Extracellular proteins from culture supernatants of Rhizobium favelukesii LPU83-13 and strains with modified pLPU83a plasmids [1-256 of 1025]

Rhizobium favelukesii is a legume-nodulating soil bacterium whose conjugative plasmid pLPU83a requires the regulator TraR for transfer; of two neighbouring proteins, RcgR represses traR and the transfer genes, while the membrane protein RcgA is needed for transfer without regulating them. Some components of conjugation machinery can be released outside the cell, so the cell-free medium was examined as well. Cultures of the parent strain and derived strains carrying pLPU83a variants were grown in tryptone-yeast medium, and the filtered supernatants were freeze-dried and their proteins recovered by phenol extraction; the strains are pooled here.

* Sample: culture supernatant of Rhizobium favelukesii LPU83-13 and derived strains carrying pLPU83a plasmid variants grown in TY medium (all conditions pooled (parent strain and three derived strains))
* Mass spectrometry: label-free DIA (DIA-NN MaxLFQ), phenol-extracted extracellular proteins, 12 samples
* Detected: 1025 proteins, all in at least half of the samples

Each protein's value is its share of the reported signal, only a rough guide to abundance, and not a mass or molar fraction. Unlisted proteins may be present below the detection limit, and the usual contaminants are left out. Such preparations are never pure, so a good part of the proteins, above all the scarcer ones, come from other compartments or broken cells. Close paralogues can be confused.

| Gene | Protein | Amount (%) | Detected in |
| --- | --- | --- | --- |
| sbpA | Multiple sugar-binding periplasmic protein sbpA Sugar-binding protein A | 13 | 12/12 |
| livK | Leu/Ile/Val-binding protein homolog 2 | 5.6 | 12/12 |
| LPU83_0238 | Putative outer membrane lipoprotein | 5.5 | 12/12 |
| LPU83_2223 | Amino acid ABC transporter substrate-binding protein | 4.5 | 12/12 |
| aglE | Alpha-glucosides-binding periplasmic protein aglE | 3.4 | 12/12 |
| LPU83_3959 | Putative conserved protein | 3.2 | 12/12 |
| LPU83_2776 | Spermidine/putrescine transport system substrate-binding protein | 2.5 | 12/12 |
| proX | Glycine betaine-binding periplasmic protein | 2.4 | 12/12 |
| dppA1 | Periplasmic dipeptide transport protein Dipeptide-binding protein | 2.2 | 12/12 |
| metQ | Lipoprotein | 1.9 | 12/12 |
| frcB | HTH-type transcriptional repressor purR Purine nucleotide synthesis repressor | 1.7 | 12/12 |
| xylF | D-xylose transport system substrate-binding protein | 1.5 | 12/12 |
| exsH | Endo-1,3-1,4-beta-glycanase ExsH | 1.3 | 12/12 |
| LPU83_4095 | Putative amino acid ABC transporter, substrate-binding protein | 1.3 | 12/12 |
| LPU83_pLPU83d_1549 | Rhamnose ABC transporter, rhamnose-binding protein | 1.3 | 12/12 |
| LPU83_2059 | Putative ABC transporter-binding protein | 1.3 | 12/12 |
| thuE | Putative ABC transporter-binding protein DR_1438 | 1.2 | 12/12 |
| LPU83_0568 | HTH-type transcriptional repressor purR Purine nucleotide synthesis repressor | 1.1 | 12/12 |
| groL | Chaperonin GroEL | 1.1 | 12/12 |
| pstS | Phosphate-binding protein pstS PBP | 1 | 12/12 |
| aapJ | Putative amino-acid ABC transporter-binding protein yhdW | 0.97 | 12/12 |
| LPU83_3621 | ABC transporter substrate-binding protein | 0.87 | 12/12 |
| mocB3 | Simple sugar transport system substrate-binding protein | 0.86 | 12/12 |
| LPU83_1091 | Na(+)/H(+) antiporter nhaA 1 Sodium/proton antiporter nhaA 1 | 0.85 | 12/12 |
| LPU83_2143 | Putative sugar ABC transporter, substrate-binding protein | 0.81 | 12/12 |
| ppiA | Peptidyl-prolyl cis-trans isomerase | 0.79 | 12/12 |
| sbp | Sulfate-binding protein | 0.77 | 12/12 |
| LPU83_3170 | Putative thiamine biosynthesis protein HI0357 | 0.77 | 12/12 |
| LPU83_2786 | Putative ABC transporter extracellular-binding protein yurO | 0.76 | 12/12 |
| LPU83_3581 | UPF0065 protein | 0.75 | 12/12 |
| potF | Putrescine-binding periplasmic protein | 0.67 | 12/12 |
| LPU83_2460 | Invasion protein B Invasion-associated locus protein B | 0.67 | 12/12 |
| LPU83_pLPU83d_1785 | ABC-type sugar transport system, periplasmic component | 0.63 | 12/12 |
| bmpA | Basic membrane protein A2 Immunodominant antigen P39 | 0.63 | 12/12 |
| LPU83_pLPU83d_0300 | UPF0065 protein | 0.63 | 12/12 |
| LPU83_pLPU83d_0049 | ABC-type branched-chain amino acid transport system, periplasmic component | 0.58 | 12/12 |
| dppA3 | ABC transporter | 0.57 | 12/12 |
| LPU83_4002 | Outer-membrane lipoprotein carrier protein | 0.52 | 12/12 |
| occT3 | Octopine-binding periplasmic protein | 0.51 | 12/12 |
| LPU83_pLPU83c_0443 | Cystine-binding periplasmic protein CBP | 0.51 | 12/12 |
| LPU83_3961 | Putative conserved protein | 0.46 | 12/12 |
| sfuA | Iron(III) ABC transporter, substrate-binding protein | 0.44 | 12/12 |
| mltB3 | Membrane-bound lytic murein transglycosylase B | 0.44 | 12/12 |
| LPU83_3992 | Putative amino acid ABC transporter, substrate-binding protein | 0.44 | 12/12 |
| LPU83_pLPU83d_1825 | ABC-type sugar transport system, periplasmic component | 0.43 | 12/12 |
| LPU83_pLPU83d_1299 | ABC-type proline/glycine betaine transport system, periplasmic component | 0.41 | 12/12 |
| LPU83_0688 | Arginine-binding periplasmic protein 2 | 0.41 | 12/12 |
| LPU83_1464 | Amidase | 0.39 | 12/12 |
| ropA1 | Porin | 0.38 | 12/12 |
| braC | Leu/Ile/Val-binding protein LIV-BP | 0.37 | 12/12 |
| LPU83_pLPU83d_0376 | Periplasmic binding protein/LacI transcriptional regulator | 0.36 | 12/12 |
| rbsB3 | Ribose transport system substrate-binding protein | 0.35 | 12/12 |
| LPU83_3661 | HTH-type transcriptional repressor purR Purine nucleotide synthesis repressor | 0.34 | 12/12 |
| dop | Probable periplasmic serine endoprotease DegP-like | 0.33 | 12/12 |
| LPU83_pLPU83c_0216 | Basic membrane lipoprotein | 0.33 | 12/12 |
| LPU83_0175 | Putative sugar ABC transporter, substrate-binding protein | 0.32 | 12/12 |
| ropB | Outer membrane protein A Outer membrane protein II | 0.31 | 12/12 |
| ppiD3 | Parvulin-like PPIase | 0.3 | 12/12 |
| cycF | Cytochrome c-556 Cytochrome c556 | 0.29 | 12/12 |
| LPU83_pLPU83d_0303 | Uncharacterized protein | 0.28 | 12/12 |
| occT1 | Octopine-binding periplasmic protein | 0.26 | 12/12 |
| LPU83_pLPU83d_0212 | Copper chaperone PCu(A)C | 0.26 | 12/12 |
| oppA | Oligopeptide ABC transporter, substrate-binding protein | 0.25 | 12/12 |
| appA | Putative ABC transporter peptide-binding protein BruAb2_0792 | 0.25 | 12/12 |
| LPU83_0493 | Putative conserved protein | 0.24 | 12/12 |
| LPU83_pLPU83d_1809 | ABC-type xylose transport system, periplasmic component | 0.24 | 12/12 |
| LPU83_pLPU83d_0587 | ABC-type sugar transport system, periplasmic component | 0.23 | 12/12 |
| LPU83_2042 | Putative sugar-binding periplasmic protein | 0.23 | 12/12 |
| potD | Spermidine/putrescine-binding periplasmic protein SPBP | 0.22 | 12/12 |
| tolB3 | Tol-Pal system protein TolB | 0.22 | 12/12 |
| yggE | 26 kDa periplasmic immunogenic protein | 0.22 | 12/12 |
| LPU83_pLPU83c_0389 | ABC transporter periplasmic-binding protein ytfQ | 0.2 | 12/12 |
| groES | Co-chaperonin GroES | 0.2 | 12/12 |
| LPU83_2901 | Lectin-like protein BA14k | 0.19 | 12/12 |
| tufB | Elongation factor Tu | 0.19 | 12/12 |
| LPU83_1923 | Putative conserved protein | 0.18 | 12/12 |
| LPU83_pLPU83d_0070 | Sugar ABC transporter substrate-binding protein | 0.18 | 12/12 |
| exoK | Beta-glucanase | 0.17 | 12/12 |
| LPU83_0256 | Putative peptide ABtransporter, substrate-binding protein | 0.17 | 12/12 |
| yaeT | Outer membrane protein assembly factor BamA | 0.17 | 12/12 |
| LPU83_pLPU83d_0174 | ABC-type sugar transport system, periplasmic component | 0.17 | 12/12 |
| LPU83_3574 | Secreted protein | 0.16 | 12/12 |
| LPU83_0883 | Uncharacterized protein | 0.16 | 12/12 |
| ygbF | Cell division coordinator CpoB | 0.16 | 12/12 |
| azuPf | Pseudoazurin blue-copper protein | 0.15 | 12/12 |
| LPU83_2367 | Hydroxyacylglutathione hydrolase | 0.15 | 12/12 |
| ndk | Nucleoside diphosphate kinase | 0.15 | 12/12 |
| LPU83_0562 | Putative osmoprotectant uptake system substrate-binding protein osmF | 0.15 | 12/12 |
| LPU83_4182 | Putative conserved protein | 0.15 | 12/12 |
| potD1 | Spermidine/putrescine-binding periplasmic protein 2 SPBP | 0.15 | 12/12 |
| sodB | Superoxide dismutase | 0.15 | 12/12 |
| LPU83_pLPU83d_1596 | Periplasmic component of amino acid ABC-type transporter/signal transduction system | 0.14 | 12/12 |
| exoN | UTP--glucose-1-phosphate uridylyltransferase | 0.14 | 12/12 |
| LPU83_1454 | Transmembrane protein | 0.14 | 12/12 |
| modA | Molybdate-binding periplasmic protein | 0.14 | 12/12 |
| LPU83_pLPU83d_1418 | ABC-type sugar transport system, periplasmic component | 0.13 | 12/12 |
| pal | Peptidoglycan-associated lipoprotein | 0.13 | 12/12 |
| LPU83_pLPU83d_0290 | Putative ABC-type transport system, periplasmic component/surface lipoprotein | 0.13 | 12/12 |
| LPU83_0371 | Putative conserved protein | 0.12 | 12/12 |
| LPU83_2527 | Secreted protein | 0.12 | 12/12 |
| bla | Beta-lactamase | 0.12 | 12/12 |
| ampC | Beta-lactamase | 0.12 | 12/12 |
| dnaK | Chaperone protein DnaK | 0.12 | 12/12 |
| mdh3 | Malate dehydrogenase | 0.11 | 12/12 |
| LPU83_3214 | DUF1134 domain-containing protein | 0.11 | 12/12 |
| ctpA | Carboxyl-terminal processing protease | 0.11 | 12/12 |
| LPU83_pLPU83d_1915 | ABC-type uncharacterized transport system, periplasmic component | 0.11 | 12/12 |
| ialB | Invasion protein B Invasion-associated locus protein B | 0.11 | 12/12 |
| LPU83_1776 | DSBA oxidoreductase | 0.11 | 12/12 |
| tig | Trigger factor | 0.11 | 12/12 |
| LPU83_pLPU83d_1516 | Extracellular solute-binding protein family 5 | 0.11 | 12/12 |
| lppB | Lipoprotein nlpD | 0.11 | 12/12 |
| LPU83_pLPU83d_0765 | ABC transporter substrate-binding protein | 0.11 | 12/12 |
| glyA | Serine hydroxymethyltransferase | 0.11 | 12/12 |
| LPU83_pLPU83d_1616 | ABC transporter, substrate binding protein (Sugar) | 0.11 | 12/12 |
| LPU83_2768 | Protein erfK/srfK | 0.11 | 12/12 |
| LPU83_pLPU83d_1837 | ABC-type sugar transport system, periplasmic component | 0.1 | 12/12 |
| LPU83_pLPU83d_1338 | Periplasmic component of amino acid ABC-type transporter/signal transduction system | 0.1 | 12/12 |
| LPU83_2583 | ATP-binding protein | 0.1 | 12/12 |
| LPU83_3590 | VWFA domain-containing protein | 0.1 | 12/12 |
| ropA3 | Porin | 0.1 | 12/12 |
| agpA | Periplasmic alpha-galactoside-binding protein | 0.093 | 12/12 |
| cspA1 | Cold shock protein cspJ | 0.092 | 12/12 |
| LPU83_4072 | Putative conserved protein | 0.089 | 12/12 |
| LPU83_3640 | ABC transporter substrate-binding protein | 0.089 | 12/12 |
| LPU83_1771 | Putative conserved protein | 0.088 | 12/12 |
| LPU83_2604 | Signal peptide protein | 0.087 | 12/12 |
| LPU83_pLPU83c_0617 | Periplasmic dipeptide transport protein Dipeptide-binding protein | 0.085 | 12/12 |
| gap | Glyceraldehyde-3-phosphate dehydrogenase | 0.085 | 12/12 |
| LPU83_pLPU83c_0411 | Leu/Ile/Val-binding protein homolog 1 | 0.08 | 12/12 |
| LPU83_3452 | Cytochrome c | 0.08 | 12/12 |
| ppiB | Peptidyl-prolyl cis-trans isomerase | 0.078 | 12/12 |
| LPU83_pLPU83d_1942 | Uncharacterized protein | 0.077 | 12/12 |
| LPU83_pLPU83a_0136 | Putative nuclease | 0.076 | 12/12 |
| gltA | Citrate synthase | 0.075 | 12/12 |
| tsf | Elongation factor Ts | 0.074 | 12/12 |
| LPU83_2378 | Secreted protein | 0.073 | 12/12 |
| icdA | Isocitrate dehydrogenase | 0.073 | 12/12 |
| LPU83_0149 | Putative conserved protein | 0.07 | 12/12 |
| LPU83_pLPU83d_0211 | CopC domain-containing protein | 0.07 | 12/12 |
| LPU83_2903 | Putative N-acetylmuramoyl-L-alanine amidase yrvJ | 0.07 | 12/12 |
| LPU83_0050 | Putative conserved protein | 0.069 | 12/12 |
| LPU83_2582 | Pentapeptide repeat-containing protein | 0.069 | 12/12 |
| groEL | Chaperonin GroEL | 0.069 | 12/12 |
| LPU83_pLPU83c_0534 | D-ribose-binding periplasmic protein | 0.069 | 12/12 |
| ssb | Single-stranded DNA-binding protein | 0.069 | 12/12 |
| LPU83_pLPU83d_1928 | ABC-type sugar transport system, periplasmic component | 0.068 | 12/12 |
| LPU83_pLPU83d_1441 | Beta-xylanase | 0.067 | 12/12 |
| sucC | Succinate--CoA ligase | 0.067 | 12/12 |
| pnp | Polyribonucleotide nucleotidyltransferase | 0.066 | 12/12 |
| fbaB | Fructose-bisphosphate aldolase | 0.065 | 12/12 |
| gcvH | Glycine cleavage system H protein | 0.065 | 12/12 |
| eno | Enolase | 0.065 | 12/12 |
| LPU83_pLPU83d_0772 | ABC-type dipeptide transport system, periplasmic component | 0.063 | 12/12 |
| hrm | Integration host factor subunit alpha Short | 0.062 | 12/12 |
| cpdB | Bifunctional 2',3'-cyclic nucleotide 2'-phosphodiesterase/3'-nucleotidase periplasmic protein | 0.06 | 12/12 |
| LPU83_2447 | ABC transporter periplasmic-binding protein ytfQ | 0.059 | 12/12 |
| LPU83_pLPU83d_1318 | ABC transporter substrate-binding protein | 0.059 | 12/12 |
| LPU83_3281 | Putative epoxide hydrolase protein | 0.057 | 12/12 |
| LPU83_pLPU83c_0245 | Putative aliphatic sulfonates-binding protein | 0.057 | 12/12 |
| fusA2 | Elongation factor G | 0.056 | 12/12 |
| LPU83_pLPU83b_0422 | Spermidine/putrescine-binding periplasmic protein ABC transporter component | 0.056 | 12/12 |
| LPU83_pLPU83c_0143 | Putative binding protein BruAb2_0484 | 0.055 | 12/12 |
| LPU83_pLPU83d_0014 | ABC-type sugar transport system, periplasmic component | 0.055 | 12/12 |
| LPU83_0373 | Putative iron-regulated protein | 0.055 | 12/12 |
| LPU83_0985 | Putative UDP-N-acetylglucosamine-peptide N-acetylglucosaminyltransferase SPINDLY | 0.054 | 12/12 |
| frr | Ribosome-recycling factor | 0.054 | 12/12 |
| LPU83_2269 | Signal peptide protein | 0.054 | 12/12 |
| LPU83_pLPU83c_0193 | Simple sugar transport system substrate-binding protein | 0.053 | 12/12 |
| LPU83_pLPU83d_0756 | ABC-type sugar transport system, periplasmic component | 0.053 | 12/12 |
| LPU83_3690 | Putative spermidine/putrescine ABC transporter, substrate-binding | 0.053 | 12/12 |
| malE | Putative binding protein BruAb2_0484 | 0.052 | 12/12 |
| ppa | Inorganic pyrophosphatase | 0.05 | 12/12 |
| glmM | Phosphoglucosamine mutase | 0.05 | 12/12 |
| LPU83_2202 | Sugar ABC transporter substrate-binding protein | 0.049 | 12/12 |
| trxA1 | Thioredoxin | 0.049 | 12/12 |
| degQ | Probable periplasmic serine endoprotease DegP-like | 0.048 | 12/12 |
| clpP3 | ATP-dependent Clp protease proteolytic subunit | 0.047 | 12/12 |
| LPU83_1407 | Peptidyl-prolyl cis-trans isomerase SurA | 0.046 | 12/12 |
| LPU83_pLPU83d_0151 | Extracellular solute-binding protein | 0.046 | 12/12 |
| LPU83_pLPU83d_0751 | Transcriptional regulator | 0.046 | 12/12 |
| LPU83_pLPU83b_0164 | Putative peptide ABC transporter periplasmic-binding protein y4tO | 0.045 | 12/12 |
| LPU83_pLPU83c_0099 | Sulfonate/nitrate/taurine transport system substrate-binding protein | 0.045 | 12/12 |
| sucD | Succinate--CoA ligase | 0.045 | 12/12 |
| LPU83_pLPU83c_0510 | Putative D,D-dipeptide-binding periplasmic protein ddpA | 0.045 | 12/12 |
| LPU83_pLPU83d_1902 | ABC-type sugar transport system, periplasmic component | 0.044 | 12/12 |
| LPU83_1070 | Putative conserved protein | 0.044 | 12/12 |
| cycM | Cytochrome-c protein | 0.043 | 12/12 |
| rplJ | 50S ribosomal protein L10 | 0.043 | 12/12 |
| S3 | Putative ribonuclease protein | 0.043 | 12/12 |
| ilvC | Ketol-acid reductoisomerase (NADP(+)) | 0.043 | 12/12 |
| LPU83_pLPU83d_0403 | Sugar ABC transporter | 0.043 | 12/12 |
| nodT1 | Nodulation protein T | 0.042 | 12/12 |
| LPU83_3972 | Putative conserved protein | 0.041 | 12/12 |
| LPU83_3722 | Multidrug efflux transporter | 0.041 | 12/12 |
| acnA | Aconitate hydratase | 0.04 | 12/12 |
| rpoC | DNA-directed RNA polymerase subunit beta' | 0.04 | 12/12 |
| LPU83_2154 | High-affinity zinc uptake system protein ZnuA | 0.04 | 12/12 |
| LPU83_pLPU83d_0312 | Cupin 2 conserved barrel domain-containing protein | 0.039 | 12/12 |
| amiC | N-acetylmuramoyl-L-alanine amidase | 0.039 | 12/12 |
| LPU83_pLPU83c_0209 | Multiple sugar transport system substrate-binding protein | 0.038 | 12/12 |
| purB | Adenylosuccinate lyase | 0.038 | 12/12 |
| rplR | 50S ribosomal protein L18 | 0.037 | 12/12 |
| dacF3 | D-alanyl-D-alanine carboxypeptidase | 0.037 | 12/12 |
| LPU83_0185 | Putative sugar ABC transporter, substrate-binding protein | 0.037 | 12/12 |
| LPU83_3007 | Polysaccharide deacetylase | 0.037 | 12/12 |
| LPU83_pLPU83d_1728 | Uncharacterized protein | 0.037 | 12/12 |
| ahcY1 | Adenosylhomocysteinase | 0.037 | 12/12 |
| LPU83_2374 | Maltose-binding periplasmic protein MMBP | 0.036 | 12/12 |
| LPU83_pLPU83c_0526 | Putative ABC transporter extracellular-binding protein yurO | 0.036 | 12/12 |
| LPU83_2520 | Alkyl hydroperoxide reductase C | 0.036 | 12/12 |
| fabG3 | 3-oxoacyl-[acyl-carrier-protein] reductase | 0.036 | 12/12 |
| acvB | Virulence factor family protein | 0.036 | 12/12 |
| tauA | Taurine-binding periplasmic protein | 0.036 | 12/12 |
| dacF1 | D-alanyl-D-alanine carboxypeptidase (Penicillin-binding protein 5/6) | 0.036 | 12/12 |
| LPU83_pLPU83d_0481 | ABC-type nitrate/sulfonate/bicarbonate transport system, periplasmic component | 0.035 | 12/12 |
| LPU83_1077 | Putative conserved protein | 0.035 | 12/12 |
| grpE | Protein GrpE | 0.034 | 12/12 |
| metK | methionine adenosyltransferase | 0.034 | 12/12 |
| LPU83_3517 | Integral membrane protein | 0.034 | 12/12 |
| LPU83_2838 | Secreted protein | 0.034 | 12/12 |
| glnA | Glutamine synthetase | 0.033 | 11/12 |
| rplD | 50S ribosomal protein L4 | 0.033 | 12/12 |
| pckA | Phosphoenolpyruvate carboxykinase (ATP) | 0.033 | 12/12 |
| rplS | 50S ribosomal protein L19 | 0.033 | 12/12 |
| LPU83_4067 | Thiamine-binding periplasmic protein | 0.033 | 12/12 |
| LPU83_1069 | Glutathione-dependent peroxiredoxin | 0.033 | 12/12 |
| LPU83_pLPU83a_0013 | ABC-type uncharacterized transport system, periplasmic component | 0.032 | 12/12 |
| rpsG | 30S ribosomal protein S7 | 0.032 | 12/12 |
| LPU83_0074 | Putative amino acid ABC transporter substrate-binding protein | 0.032 | 12/12 |
| LPU83_pLPU83d_1859 | Sugar ABC transporter substrate-binding protein | 0.031 | 12/12 |
| greA | Transcription elongation factor GreA | 0.031 | 12/12 |
| LPU83_2923 | Secreted protein | 0.031 | 12/12 |
| LPU83_0533 | Putative conserved protein | 0.03 | 12/12 |
| rplY | 50S ribosomal protein L25 | 0.03 | 12/12 |
| LPU83_3744 | Family 1 extracellular solute-binding protein | 0.03 | 12/12 |
| LPU83_pLPU83c_0765 | Polar amino acid transport system substrate-binding protein | 0.03 | 12/12 |
| mocA1 | Aldo/keto reductase | 0.03 | 10/12 |
| etfB | Electron transfer flavoprotein subunit beta | 0.03 | 12/12 |
| efp | Elongation factor P | 0.03 | 12/12 |
| LPU83_pLPU83c_0158 | Secreted protein | 0.029 | 12/12 |
| LPU83_0871 | Methylmalonate-semialdehyde dehydrogenase | 0.029 | 12/12 |
| LPU83_pLPU83d_0617 | Family 3 extracellular solute-binding protein | 0.029 | 12/12 |
| dppA | Periplasmic dipeptide transport protein Dipeptide-binding protein | 0.029 | 12/12 |
| tal | Transaldolase | 0.028 | 12/12 |
| LPU83_pLPU83c_0046 | Putative ABC transporter-binding protein DR_1438 | 0.028 | 12/12 |
| katG | Catalase-peroxidase | 0.028 | 12/12 |
| fabA | 3-hydroxydecanoyl-[acyl-carrier-protein] dehydratase | 0.028 | 12/12 |
| idhA | Myo-inositol 2-dehydrogenase | 0.027 | 12/12 |
| rpsH | 30S ribosomal protein S8 | 0.027 | 12/12 |
| LPU83_0920 | Secreted protein | 0.027 | 12/12 |
| LPU83_2243 | DUF2059 domain-containing protein | 0.027 | 12/12 |
| LPU83_1355 | Uncharacterized protein | 0.027 | 12/12 |
| cpaD | Pilus assembly protein | 0.027 | 12/12 |
| htrA | Probable periplasmic serine endoprotease DegP-like | 0.027 | 12/12 |
| aspS | Aspartate--tRNA(Asp/Asn) ligase | 0.027 | 12/12 |

Periplasmic solute-binding proteins of ABC transporters, for sugars, branched-chain and other amino acids, dipeptides, glycine betaine, polyamines, phosphate and sulfate, dominate the top of the list, consistent with release of periplasmic content or outer membrane vesicles into the medium. Cytoplasmic proteins such as GroEL are also detected, so some of the material may come from cell lysis rather than true secretion.